Homo sapiens AGBL1 Cytosolic carboxypeptidase 4

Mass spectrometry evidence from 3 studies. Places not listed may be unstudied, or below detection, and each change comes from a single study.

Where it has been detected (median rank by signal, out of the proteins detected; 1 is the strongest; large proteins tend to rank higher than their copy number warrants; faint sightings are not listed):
- OE19 cells — #1700 of 3200 (1 study)

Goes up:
- long-term endurance training vs untrained, in men — vastus lateralis skeletal muscle of adult men — 1.3x (n=9)

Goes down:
- iPSC 201B7 vs parental dermal fibroblasts — human induced pluripotent stem cells 201B7 vs human dermal fibroblasts HDF1388 in culture — quantified only in Fibroblasts (n=3)